**Negative-mode metabolites in LPS-primed mouse peritoneal macrophages after engulfing Jurkat cells versus unexposed macrophages (8 h)**

LPS-primed mouse peritoneal macrophages were fed live, IgG-coated, fluorescently labelled human Jurkat T cells for one hour and then left to digest them. At 8 h, macrophages that had engulfed targets were sorted and compared with macrophages never exposed to targets. Acidic metabolites were measured by LC-MS in negative ion mode.

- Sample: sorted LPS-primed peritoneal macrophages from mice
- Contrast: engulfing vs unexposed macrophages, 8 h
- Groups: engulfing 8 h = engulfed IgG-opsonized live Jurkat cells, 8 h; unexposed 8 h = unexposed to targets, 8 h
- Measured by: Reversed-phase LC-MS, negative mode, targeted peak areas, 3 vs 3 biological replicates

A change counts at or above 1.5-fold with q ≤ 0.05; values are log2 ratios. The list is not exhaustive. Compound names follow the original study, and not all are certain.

Of 47 compounds tested, 2 were higher and none lower in “engulfing 8 h” than in “unexposed 8 h”.

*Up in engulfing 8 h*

| name | log2 ratio |
| --- | --- |
| Fumaric acid | +0.9 |
| Malic acid | +0.9 |

Fumaric and malic acid, consecutive intermediates of the citric acid cycle, rise together, along with the tryptophan-derived indole-3-acetaldehyde. Because the engulfing cells contain digested human Jurkat material, some of these increases may reflect the cargo and not the macrophages' own metabolism.